HIST1H2BF (Histone H2B) in Callithrix jacchus

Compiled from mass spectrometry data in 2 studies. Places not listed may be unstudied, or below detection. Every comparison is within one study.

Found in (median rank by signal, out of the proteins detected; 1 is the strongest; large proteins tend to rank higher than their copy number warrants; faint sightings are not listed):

• testis  #19 of 2500 (1 study)
• testicular peritubular cells  #130 of 2200 (1 study)

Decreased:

• bleomycin (25 µg/ml, 24 h, analysed after 10 days) vs DMSO vehicle, in immortalized marmoset testicular peritubular cells (iMKTPC) in culture: 1.9-fold (n=4)